**Schizosaccharomyces pombe hsp60, Heat shock protein 60, mitochondrial**

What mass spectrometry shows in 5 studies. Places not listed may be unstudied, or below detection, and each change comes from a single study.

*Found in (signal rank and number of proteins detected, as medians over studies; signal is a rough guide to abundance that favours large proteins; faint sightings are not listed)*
- cultured cells — no. 39 of 1800 (4 studies, 11 to 45)

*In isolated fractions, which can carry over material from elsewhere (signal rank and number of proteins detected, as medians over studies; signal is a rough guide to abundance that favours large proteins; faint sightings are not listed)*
- cultured cells, culture medium — no. 490 of 2800 (1 study)

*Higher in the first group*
- culture medium of Schizosaccharomyces pombe cells grown in defined synthetic medium for 12 h; phosphate starvation for 12 h vs phosphate-replete medium: 1.6× (n=3)